**SAUSA300_2101 (SAP domain protein) in Staphylococcus aureus**

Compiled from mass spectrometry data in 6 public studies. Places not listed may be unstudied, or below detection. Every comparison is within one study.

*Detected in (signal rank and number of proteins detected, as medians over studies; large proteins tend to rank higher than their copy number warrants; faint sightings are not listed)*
* cultured cells [rank 760 of 1500 (5 studies, 360 to 880)]

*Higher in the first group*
* Stk1 (pknB) disruption vs control sdrE disruption [Staphylococcus aureus USA300 JE2 transposon mutants grown overnight in Todd Hewitt broth]: 1.7-fold (n=4)
* cefazolin (16 µg/mL) vs untreated [Staphylococcus aureus USA300 JE2 cultures in BHI broth]: 2.1-fold (n=3)
* growth in milk vs growth on BHI [Staphylococcus aureus JE2 (MRSA) cultures grown on agar]: 2.9-fold (n=5)

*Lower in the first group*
* 6 µM L15 (5 h) vs DMSO [Staphylococcus aureus USA300 Lac (JE2) cells]: 2.3-fold (n=4)